# Gallus gallus HSPB1 Heat shock protein beta-1 [Q00649]

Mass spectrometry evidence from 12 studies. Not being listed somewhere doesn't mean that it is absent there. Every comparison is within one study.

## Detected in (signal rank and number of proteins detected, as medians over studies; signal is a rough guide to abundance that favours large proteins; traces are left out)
  skeletal muscle: no. 39 of 1000 (1 study)
  breast muscle: no. 66 of 840 (2 studies, 56 to 75)
  DF-1 cells: no. 260 of 2800 (1 study)
  DF-1 cells (Gallus gallus with Infectious bursal disease virus): no. 280 of 2900 (1 study)
  embryonic fibroblasts: no. 270 of 2300 (1 study)
  chondrogenic micromass culture: no. 510 of 5900 (1 study)
  blood plasma: no. 320 of 660 (1 study)
  bursa of Fabricius (Gallus gallus with Reticuloendotheliosis virus): no. 950 of 5600 (1 study)
  liver: no. 1800 of 5300 (1 study)
  midbrain: no. 3100 of 5800 (1 study)

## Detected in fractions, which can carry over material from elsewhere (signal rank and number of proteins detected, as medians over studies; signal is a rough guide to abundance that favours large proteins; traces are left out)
  pectoralis major muscle, sarcoplasmic reticulum: no. 44 of 1700 (1 study)

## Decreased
  day 6 vs day 1 of chondrogenic culture — chondrogenic micromass cultures from chicken embryonic limb bud chondroprogenitor cells — 3.4× (n=3)

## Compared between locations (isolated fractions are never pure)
  migrasomes (collagen) vs cell body — Gallus gallus embryo cells — 1.8× higher (n=3)